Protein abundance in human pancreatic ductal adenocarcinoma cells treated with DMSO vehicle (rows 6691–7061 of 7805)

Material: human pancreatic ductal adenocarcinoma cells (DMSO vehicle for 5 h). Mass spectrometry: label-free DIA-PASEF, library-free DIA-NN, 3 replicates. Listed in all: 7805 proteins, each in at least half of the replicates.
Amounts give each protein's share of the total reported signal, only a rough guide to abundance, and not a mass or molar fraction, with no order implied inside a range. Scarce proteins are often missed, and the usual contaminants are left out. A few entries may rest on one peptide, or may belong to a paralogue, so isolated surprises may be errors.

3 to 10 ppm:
gene,protein id,protein
ABCA1,O95477,Phospholipid-transporting ATPase ABCA1
ABCB6,Q9NP58,ATP-binding cassette sub-family B member 6
ABCD4,O14678,Lysosomal cobalamin transporter ABCD4
ABHD17A,Q96GS6,Alpha/beta hydrolase domain-containing protein 17A
ABTB2,Q8N961,Ankyrin repeat and BTB/POZ domain-containing protein 2
ACKR3,P25106,Atypical chemokine receptor 3
ADAT3,Q96EY9,Probable inactive tRNA-specific adenosine deaminase-like protein 3
ADCK2,Q7Z695,Uncharacterized aarF domain-containing protein kinase 2
ADGRL1,O94910,Adhesion G protein-coupled receptor L1
ADNP2,Q6IQ32,Activity-dependent neuroprotector homeobox protein 2
AGPAT4,Q9NRZ5,1-acyl-sn-glycerol-3-phosphate acyltransferase delta
ALAS1,P13196,"5-aminolevulinate synthase, non-specific, mitochondrial"
ALPK1,Q96QP1,Alpha-protein kinase 1
AMN1,Q8IY45,Protein AMN1 homolog
AP5Z1,O43299,AP-5 complex subunit zeta-1
ARHGAP21,Q5T5U3,Rho GTPase-activating protein 21
ARHGEF3,Q9NR81,Rho guanine nucleotide exchange factor 3
ARID4A,P29374,AT-rich interactive domain-containing protein 4A
ARL6,Q9H0F7,ADP-ribosylation factor-like protein 6
ASF1B,Q9NVP2,Histone chaperone ASF1B
ASRGL1,Q7L266,Isoaspartyl peptidase/L-asparaginase
ATAD5,Q96QE3,ATPase family AAA domain-containing protein 5
ATF1,P18846,Cyclic AMP-dependent transcription factor ATF-1
ATP11B,Q9Y2G3,Phospholipid-transporting ATPase IF
ATP13A2,Q9NQ11,Polyamine-transporting ATPase 13A2
ATP7B,P35670,Copper-transporting ATPase 2
ATRIP,Q8WXE1,ATR-interacting protein
ATXN1L,P0C7T5,Ataxin-1-like
ATXN7,O15265,Ataxin-7
ATXN7L3,Q14CW9,Ataxin-7-like protein 3
B3GALNT2,Q8NCR0,"UDP-GalNAc:beta-1,3-N-acetylgalactosaminyltransferase 2"
BARGIN/SH3BP1,Q6ZT62,Bargin
BDP1,A6H8Y1,Transcription factor TFIIIB component B'' homolog
BEGAIN,Q9BUH8,Brain-enriched guanylate kinase-associated protein
BICD1,Q96G01,Protein bicaudal D homolog 1
BRAF,P15056,Serine/threonine-protein kinase B-raf
BRPF3,Q9ULD4,Bromodomain and PHD finger-containing protein 3
BUB1,O43683,Mitotic checkpoint serine/threonine-protein kinase BUB1
C19orf47,Q8N9M1,Uncharacterized protein C19orf47
C6orf136,Q5SQH8,Uncharacterized protein C6orf136
C9orf72,Q96LT7,Guanine nucleotide exchange factor C9orf72
CAPS,Q13938,Calcyphosin
CASP3,P42574,Caspase-3
CASP8AP2,Q9UKL3,CASP8-associated protein 2
CCDC186,Q7Z3E2,Coiled-coil domain-containing protein 186
CCDC63,Q8NA47,Coiled-coil domain-containing protein 63
CCM2,Q9BSQ5,Cerebral cavernous malformations 2 protein
CCNE1,P24864,G1/S-specific cyclin-E1
CCNL2,Q96S94,Cyclin-L2
CCNQ,Q8N1B3,Cyclin-Q
CCP110,O43303,Centriolar coiled-coil protein of 110 kDa
CDCA5,Q96FF9,Sororin
CDCA7L,Q96GN5,Cell division cycle-associated 7-like protein
CDK17,Q00537,Cyclin-dependent kinase 17
CEBPA,P49715,CCAAT/enhancer-binding protein alpha
CEBPG,P53567,CCAAT/enhancer-binding protein gamma
CEP120,Q8N960,Centrosomal protein of 120 kDa
CES3,Q6UWW8,Carboxylesterase 3
CETN3,O15182,Centrin-3
CHCHD4,Q8N4Q1,Mitochondrial intermembrane space import and assembly protein 40
CHDH,Q8NE62,"Choline dehydrogenase, mitochondrial"
CHST13,Q8NET6,Carbohydrate sulfotransferase 13
CHST3,Q7LGC8,Carbohydrate sulfotransferase 3
CIR1,Q86X95,Corepressor interacting with RBPJ 1
CLEC16A,Q2KHT3,Protein CLEC16A
CLIC5,Q9NZA1,Chloride intracellular channel protein 5
COPRS,Q9NQ92,Coordinator of PRMT5 and differentiation stimulator
CORO2B,Q9UQ03,Coronin-2B
COX7B,P24311,"Cytochrome c oxidase subunit 7B, mitochondrial"
CRELD1,Q96HD1,Protein disulfide isomerase CRELD1
CRLF1,O75462,Cytokine receptor-like factor 1
CRYBG3,Q68DQ2,Very large A-kinase anchor protein
CUL7,Q14999,Cullin-7
CYTH2,Q99418,Cytohesin-2
DAXX,Q9UER7,Death domain-associated protein 6
DCAF4,Q8WV16,DDB1- and CUL4-associated factor 4
DCUN1D4,Q92564,DCN1-like protein 4
DENND2B,P78524,DENN domain-containing protein 2B
DENND4A,Q7Z401,C-myc promoter-binding protein
DGKA,P23743,Diacylglycerol kinase alpha
DGKZ,Q13574,Diacylglycerol kinase zeta
DIP2C,Q9Y2E4,Disco-interacting protein 2 homolog C
DIXDC1,Q155Q3,Dixin
DNAAF9,Q5TEA3,Dynein axonemal assembly factor 9
DNASE1L1,P49184,Deoxyribonuclease-1-like 1
DPH6,Q7L8W6,Diphthine--ammonia ligase
DPP8,Q6V1X1,Dipeptidyl peptidase 8
DUSP14,O95147,Dual specificity protein phosphatase 14
DYNC2H1,Q8NCM8,Cytoplasmic dynein 2 heavy chain 1
DYNLL2,Q96FJ2,"Dynein light chain 2, cytoplasmic"
EDEM2,Q9BV94,ER degradation-enhancing alpha-mannosidase-like protein 2
EEPD1,Q7L9B9,Endonuclease/exonuclease/phosphatase family domain-containing protein 1
EHF,Q9NZC4,ETS homologous factor
EME1,Q96AY2,Structure-specific endonuclease subunit EME1
EOGT,Q5NDL2,EGF domain-specific O-linked N-acetylglucosamine transferase
EOLA1/EOLA2,Q8TE69,Protein EOLA1
EPC2,Q52LR7,Enhancer of polycomb homolog 2
EPG5,Q9HCE0,Ectopic P granules protein 5 homolog
ERG28,Q9UKR5,Ergosterol biosynthetic protein 28 homolog
FADS3,Q9Y5Q0,Fatty acid desaturase 3
FAM111B,Q6SJ93,Serine protease FAM111B
FAM118B,Q9BPY3,Protein FAM118B
FAM193A,P78312,Protein FAM193A
FAM76A,Q8TAV0,Protein FAM76A
FAM83G,A6ND36,Protein FAM83G
FAR2,Q96K12,Fatty acyl-CoA reductase 2
FAS,P25445,Tumor necrosis factor receptor superfamily member 6
FBXO17,Q96EF6,F-box only protein 17
FBXW5,Q969U6,F-box/WD repeat-containing protein 5
FBXW9,Q5XUX1,F-box/WD repeat-containing protein 9
FCGRT,P55899,IgG receptor FcRn large subunit p51
FCSK,Q8N0W3,L-fucose kinase
FGL1,Q08830,Fibrinogen-like protein 1
FHIP2A,Q5W0V3,FHF complex subunit HOOK interacting protein 2A
FKRP,Q9H9S5,Ribitol 5-phosphate transferase FKRP
FOXC1,Q12948,Forkhead box protein C1
FOXRED2,Q8IWF2,FAD-dependent oxidoreductase domain-containing protein 2
FSTL1,Q12841,Follistatin-related protein 1
FZD8,Q9H461,Frizzled-8
GALNT11,Q8NCW6,Polypeptide N-acetylgalactosaminyltransferase 11
GALNT4,Q8N4A0,Polypeptide N-acetylgalactosaminyltransferase 4
GARRE1,O15063,Granule associated Rac and RHOG effector protein 1
GAS2L1,Q99501,GAS2-like protein 1
GBA2,Q9HCG7,Non-lysosomal glucosylceramidase
GID8,Q9NWU2,Glucose-induced degradation protein 8 homolog
GINM1,Q9NU53,Glycoprotein integral membrane protein 1
GLI4,P10075,Zinc finger protein GLI4
GMCL1,Q96IK5,Germ cell-less protein-like 1
GORAB,Q5T7V8,RAB6-interacting golgin
GORASP1,Q9BQQ3,Golgi reassembly-stacking protein 1
GPAM,Q9HCL2,"Glycerol-3-phosphate acyltransferase 1, mitochondrial"
GPBP1,Q86WP2,Vasculin
GTSE1,Q9NYZ3,G2 and S phase-expressed protein 1
HASPIN,Q8TF76,Serine/threonine-protein kinase haspin
HAUS1,Q96CS2,HAUS augmin-like complex subunit 1
HIGD1A,Q9Y241,"HIG1 domain family member 1A, mitochondrial"
HIVEP1,P15822,Zinc finger protein 40
HMBOX1,Q6NT76,Homeobox-containing protein 1
HMGN3,Q15651,High mobility group nucleosome-binding domain-containing protein 3
HPS5,Q9UPZ3,BLOC-2 complex member HPS5
HSD3B7,Q9H2F3,3 beta-hydroxysteroid dehydrogenase type 7
IFNGR1,P15260,Interferon gamma receptor 1
IFRD1,O00458,Interferon-related developmental regulator 1
IL10RB,Q08334,Interleukin-10 receptor subunit beta
IL27RA,Q6UWB1,Interleukin-27 receptor subunit alpha
INPP5E,Q9NRR6,Phosphatidylinositol polyphosphate 5-phosphatase type IV
IQCA1,Q86XH1,Dynein regulatory complex protein 11
IQSEC2,Q5JU85,IQ motif and SEC7 domain-containing protein 2
IRF5,Q13568,Interferon regulatory factor 5
ITGB3BP,Q13352,Centromere protein R
ITPKC,Q96DU7,Inositol-trisphosphate 3-kinase C
KANSL2,Q9H9L4,KAT8 regulatory NSL complex subunit 2
KATNAL1,Q9BW62,Katanin p60 ATPase-containing subunit A-like 1
KBTBD6,Q86V97,Kelch repeat and BTB domain-containing protein 6
KCTD15,Q96SI1,BTB/POZ domain-containing protein KCTD15
KIF18A,Q8NI77,Kinesin-like protein KIF18A
KLHDC10,Q6PID8,Kelch domain-containing protein 10
KLHDC8B,Q8IXV7,Kelch domain-containing protein 8B
KLHL21,Q9UJP4,Kelch-like protein 21
KXD1,Q9BQD3,KxDL motif-containing protein 1
LAMB1,P07942,Laminin subunit beta-1
LAMP2,P13473,Lysosome-associated membrane glycoprotein 2
LRR1,Q96L50,Leucine-rich repeat protein 1
LSM1,O15116,U6 snRNA-associated Sm-like protein LSm1
LYRM1,O43325,LYR motif-containing protein 1
LYRM7,Q5U5X0,Complex III assembly factor LYRM7
LYSMD2,Q8IV50,LysM and putative peptidoglycan-binding domain-containing protein 2
LYZ,P61626,Lysozyme C
LZTS2,Q9BRK4,Leucine zipper putative tumor suppressor 2
MAP1LC3B2/MAP1LC3B,A6NCE7,Microtubule-associated protein 1 light chain 3 beta 2
MAP3K6,O95382,Mitogen-activated protein kinase kinase kinase 6
MARF1,Q9Y4F3,Meiosis regulator and mRNA stability factor 1
MASTL,Q96GX5,Serine/threonine-protein kinase greatwall
MBD6,Q96DN6,Methyl-CpG-binding domain protein 6
MCM10,Q7L590,Protein MCM10 homolog
MCUR1,Q96AQ8,Mitochondrial calcium uniporter regulator 1
MEA1,Q16626,Male-enhanced antigen 1
MED8,Q96G25,Mediator of RNA polymerase II transcription subunit 8
MEGF8,Q7Z7M0,Multiple epidermal growth factor-like domains protein 8
MIB1,Q86YT6,E3 ubiquitin-protein ligase MIB1
MKNK1,Q9BUB5,MAP kinase-interacting serine/threonine-protein kinase 1
MMS22L,Q6ZRQ5,Protein MMS22-like
MOCS1,Q9NZB8,Molybdenum cofactor biosynthesis protein 1
MOCS2,O96033,Molybdopterin synthase sulfur carrier subunit
MPP2,Q14168,MAGUK p55 subfamily member 2
MRPL54,Q6P161,Large ribosomal subunit protein mL54
MT-ND3,P03897,NADH-ubiquinone oxidoreductase chain 3
MT-ND4,P03905,NADH-ubiquinone oxidoreductase chain 4
MT-ND6,P03923,NADH-ubiquinone oxidoreductase chain 6
MTERF1,Q99551,"Transcription termination factor 1, mitochondrial"
MTFR1,Q15390,Mitochondrial fission regulator 1
MTMR10,Q9NXD2,Myotubularin-related protein 10
MYH11,P35749,Myosin-11
NBR1,Q14596,Next to BRCA1 gene 1 protein
NCOA2,Q15596,Nuclear receptor coactivator 2
NDUFB8,O95169,"NADH dehydrogenase [ubiquinone] 1 beta subcomplex subunit 8, mitochondrial"
NEK4,P51957,Serine/threonine-protein kinase Nek4
NEO1,Q92859,Neogenin
NFATC3,Q12968,"Nuclear factor of activated T-cells, cytoplasmic 3"
NGFR,P08138,Tumor necrosis factor receptor superfamily member 16
NLGN2,Q8NFZ4,Neuroligin-2
NOCT,Q9UK39,Nocturnin
NOL4L,Q96MY1,Nucleolar protein 4-like
NOTCH3,Q9UM47,Neurogenic locus notch homolog protein 3
NPHP4,O75161,Nephrocystin-4
NUDT18,Q6ZVK8,8-oxo-dGDP phosphatase NUDT18
ODC1,P11926,Ornithine decarboxylase
PAFAH2,Q99487,"Platelet-activating factor acetylhydrolase 2, cytoplasmic"
PALM3,A6NDB9,Paralemmin-3
PAN2,Q504Q3,PAN2-PAN3 deadenylation complex catalytic subunit PAN2
PAPSS2,O95340,Bifunctional 3'-phosphoadenosine 5'-phosphosulfate synthase 2
PARD6G,Q9BYG4,Partitioning defective 6 homolog gamma
PARP12,Q9H0J9,Protein mono-ADP-ribosyltransferase PARP12
PARP3,Q9Y6F1,Protein mono-ADP-ribosyltransferase PARP3
PAX6,P26367,Paired box protein Pax-6
PDE3B,Q13370,"cGMP-inhibited 3',5'-cyclic phosphodiesterase 3B"
PDSS1,Q5T2R2,All trans-polyprenyl-diphosphate synthase PDSS1
PGGHG,Q32M88,Protein-glucosylgalactosylhydroxylysine glucosidase
PHACTR4,Q8IZ21,Phosphatase and actin regulator 4
PIAS1,O75925,E3 SUMO-protein ligase PIAS1
PIGB,Q92521,"GPI alpha-1,2-mannosyltransferase 3"
PIGN,O95427,GPI ethanolamine phosphate transferase 1
PIP4P2,Q8N4L2,"Type 2 phosphatidylinositol 4,5-bisphosphate 4-phosphatase"
PIP5K1C,O60331,Phosphatidylinositol 4-phosphate 5-kinase type-1 gamma
PKD2,Q13563,Polycystin-2
PLAUR,Q03405,Urokinase plasminogen activator surface receptor
PLEKHA2,Q9HB19,Pleckstrin homology domain-containing family A member 2
PLS1,Q14651,Plastin-1
PMAIP1,Q13794,Phorbol-12-myristate-13-acetate-induced protein 1
PNMA1,Q8ND90,Paraneoplastic antigen Ma1
POLD4,Q9HCU8,DNA polymerase delta subunit 4
POTEKP,Q9BYX7,Putative beta-actin-like protein 3
PPM1H,Q9ULR3,Protein phosphatase 1H
PPP1R12C,Q9BZL4,Protein phosphatase 1 regulatory subunit 12C
PPP1R13B,Q96KQ4,Apoptosis-stimulating of p53 protein 1
PPP1R15B,Q5SWA1,Protein phosphatase 1 regulatory subunit 15B
PPP1R16A,Q96I34,Protein phosphatase 1 regulatory subunit 16A
PPP1R3D,O95685,Protein phosphatase 1 regulatory subunit 3D
PPP2R3A,Q06190,Serine/threonine-protein phosphatase 2A regulatory subunit B'' subunit alpha
PPP3CC,P48454,Serine/threonine-protein phosphatase 2B catalytic subunit gamma isoform
PPRC1,Q5VV67,Peroxisome proliferator-activated receptor gamma coactivator-related protein 1
PRDM2,Q13029,PR domain zinc finger protein 2
PRKAB2,O43741,5'-AMP-activated protein kinase subunit beta-2
PROSER2,Q86WR7,Proline and serine-rich protein 2
PSTPIP2,Q9H939,Proline-serine-threonine phosphatase-interacting protein 2
PTPRJ,Q12913,Receptor-type tyrosine-protein phosphatase eta
QPCT,Q16769,Glutaminyl-peptide cyclotransferase
RAB4B,P61018,Ras-related protein Rab-4B
RABL2A/RABL2B,Q9UBK7,Rab-like protein 2A
RAD1,O60671,Cell cycle checkpoint protein RAD1
RAD54B,Q9Y620,DNA repair and recombination protein RAD54B
RBPMS2,Q6ZRY4,RNA-binding protein with multiple splicing 2
RCAN1,P53805,Calcipressin-1
REEP2,Q9BRK0,Receptor expression-enhancing protein 2
REEP3,Q6NUK4,Receptor expression-enhancing protein 3
RFXAP,O00287,Regulatory factor X-associated protein
RGPD5,Q99666,RANBP2-like and GRIP domain-containing protein 5/6
RIC1,Q4ADV7,Guanine nucleotide exchange factor subunit RIC1
RILP,Q96NA2,Rab-interacting lysosomal protein
RMI1,Q9H9A7,RecQ-mediated genome instability protein 1
RMND5A,Q9H871,E3 ubiquitin-protein transferase RMND5A
RNASET2,O00584,Ribonuclease T2
RNF10,Q8N5U6,E3 ubiquitin-protein ligase RNF10
RNF135,Q8IUD6,E3 ubiquitin-protein ligase RNF135
RNF146,Q9NTX7,E3 ubiquitin-protein ligase RNF146
RNF169,Q8NCN4,E3 ubiquitin-protein ligase RNF169
RP9,Q8TA86,Retinitis pigmentosa 9 protein
RUNX1,Q01196,Runt-related transcription factor 1
SALL2,Q9Y467,Sal-like protein 2
SARAF,Q96BY9,Store-operated calcium entry-associated regulatory factor
SBF2,Q86WG5,Myotubularin-related protein 13
SETD9,Q8NE22,SET domain-containing protein 9
SHISA4,Q96DD7,Protein shisa-4
SINHCAF,Q9NP50,SIN3-HDAC complex-associated factor
SIRT7,Q9NRC8,NAD-dependent protein deacetylase sirtuin-7
SLC23A2,Q9UGH3,Solute carrier family 23 member 2
SLC25A29,Q8N8R3,Mitochondrial basic amino acids transporter
SLC25A33,Q9BSK2,Solute carrier family 25 member 33
SLC35F2,Q8IXU6,Solute carrier family 35 member F2
SLC37A4,O43826,Glucose-6-phosphate exchanger SLC37A4
SLC38A9,Q8NBW4,Neutral amino acid transporter 9
SLC41A3,Q96GZ6,Solute carrier family 41 member 3
SLC7A6,Q92536,Y+L amino acid transporter 2
SLC9A6,Q92581,Sodium/hydrogen exchanger 6
SLFN5,Q08AF3,Schlafen family member 5
SMARCD3,Q6STE5,SWI/SNF-related matrix-associated actin-dependent regulator of chromatin subfamily D member 3
SNRNP35,Q16560,U11/U12 small nuclear ribonucleoprotein 35 kDa protein
SNRNP48,Q6IEG0,U11/U12 small nuclear ribonucleoprotein 48 kDa protein
SNX24,Q9Y343,Sorting nexin-24
SOX13,Q9UN79,Transcription factor SOX-13
SPHK1,Q9NYA1,Sphingosine kinase 1
SPIDR,Q14159,DNA repair-scaffolding protein
SPIN1,Q9Y657,Spindlin-1
SRCIN1,Q9C0H9,SRC kinase signaling inhibitor 1
SRSF8,Q9BRL6,Serine/arginine-rich splicing factor 8
STARD3,Q14849,StAR-related lipid transfer protein 3
STIL,Q15468,SCL-interrupting locus protein
TAB3,Q8N5C8,TGF-beta-activated kinase 1 and MAP3K7-binding protein 3
TADA2A,O75478,Transcriptional adapter 2-alpha
TBC1D16,Q8TBP0,TBC1 domain family member 16
TBKBP1,A7MCY6,TANK-binding kinase 1-binding protein 1
TBP,P20226,TATA-box-binding protein
TCF12,Q99081,Transcription factor 12
TDRD7,Q8NHU6,Tudor domain-containing protein 7
TERF1,P54274,Telomeric repeat-binding factor 1
TESC,Q96BS2,Calcineurin B homologous protein 3
TICRR,Q7Z2Z1,Treslin
TIMM9,Q9Y5J7,Mitochondrial import inner membrane translocase subunit Tim9
TM7SF3,Q9NS93,Transmembrane 7 superfamily member 3
TMEM132A,Q24JP5,Transmembrane protein 132A
TMEM164,Q5U3C3,Transmembrane protein 164
TMEM223,A0PJW6,Transmembrane protein 223
TMEM59L,Q9UK28,Transmembrane protein 59-like
TMSB10,P63313,Thymosin beta-10
TNFAIP8L1,Q8WVP5,Tumor necrosis factor alpha-induced protein 8-like protein 1
TNFRSF1A,P19438,Tumor necrosis factor receptor superfamily member 1A
TOP1MT,Q969P6,"DNA topoisomerase I, mitochondrial"
TOX2,Q96NM4,TOX high mobility group box family member 2
TRIM4,Q9C037,E3 ubiquitin-protein ligase TRIM4
TRMT2B,Q96GJ1,tRNA (uracil-5-)-methyltransferase homolog B
TRPM7,Q96QT4,Transient receptor potential cation channel subfamily M member 7
TUBB1,Q9H4B7,Tubulin beta-1 chain
TUBGCP6,Q96RT7,Gamma-tubulin complex component 6
TXNDC11,Q6PKC3,Thioredoxin domain-containing protein 11
UBL5,Q9BZL1,Ubiquitin-like protein 5
UBR7,Q8N806,Putative E3 ubiquitin-protein ligase UBR7
UGGT2,Q9NYU1,UDP-glucose:glycoprotein glucosyltransferase 2
ULK1,O75385,Serine/threonine-protein kinase ULK1
UNC13B,O14795,Protein unc-13 homolog B
USP20,Q9Y2K6,Ubiquitin carboxyl-terminal hydrolase 20
USP33,Q8TEY7,Ubiquitin carboxyl-terminal hydrolase 33
USP54,Q70EL1,Ubiquitin carboxyl-terminal hydrolase 54
VAMP2,P63027,Vesicle-associated membrane protein 2
VGF,O15240,Neurosecretory protein VGF
VMA12,Q8N511,Vacuolar ATPase assembly protein VMA12
VMA22,Q96NT0,Vacuolar ATPase assembly protein VMA22
VPS13D,Q5THJ4,Intermembrane lipid transfer protein VPS13D
VPS35L,Q7Z3J2,VPS35 endosomal protein-sorting factor-like
VPS41,P49754,Vacuolar protein sorting-associated protein 41 homolog
VPS54,Q9P1Q0,Vacuolar protein sorting-associated protein 54
WASHC2C,Q9Y4E1,WASH complex subunit 2C
WEE1,P30291,Wee1-like protein kinase
WIPF1,O43516,WAS/WASL-interacting protein family member 1
WNK2,Q9Y3S1,Serine/threonine-protein kinase WNK2
YDJC,A8MPS7,Carbohydrate deacetylase
ZBTB2,Q8N680,Zinc finger and BTB domain-containing protein 2
ZBTB24,O43167,Zinc finger and BTB domain-containing protein 24
ZCCHC7,Q8N3Z6,Zinc finger CCHC domain-containing protein 7
ZFAND1,Q8TCF1,AN1-type zinc finger protein 1
ZFAND3,Q9H8U3,AN1-type zinc finger protein 3
ZFHX3,Q15911,Zinc finger homeobox protein 3
ZFP1,Q6P2D0,Zinc finger protein 1 homolog
ZFP62,Q8NB50,Zinc finger protein 62 homolog
ZFYVE9,O95405,Zinc finger FYVE domain-containing protein 9
ZHX1,Q9UKY1,Zinc fingers and homeoboxes protein 1
ZKSCAN4,Q969J2,Zinc finger protein with KRAB and SCAN domains 4
ZMIZ2,Q8NF64,Zinc finger MIZ domain-containing protein 2
ZMYM5,Q9UJ78,Zinc finger MYM-type protein 5
ZNF121,P58317,Zinc finger protein 121
ZNF14,P17017,Zinc finger protein 14
ZNF267,Q14586,Zinc finger protein 267
ZNF330,Q9Y3S2,Zinc finger protein 330
ZNF407,Q9C0G0,Zinc finger protein 407
ZNF451,Q9Y4E5,E3 SUMO-protein ligase ZNF451
ZNF567,Q8N184,Zinc finger protein 567
ZNF646,O15015,Zinc finger protein 646
ZNF652,Q9Y2D9,Zinc finger protein 652
ZNF696,Q9H7X3,Zinc finger protein 696
ZNF7,P17097,Zinc finger protein 7
ZNF787,Q6DD87,Zinc finger protein 787
ZNF92,Q03936,Zinc finger protein 92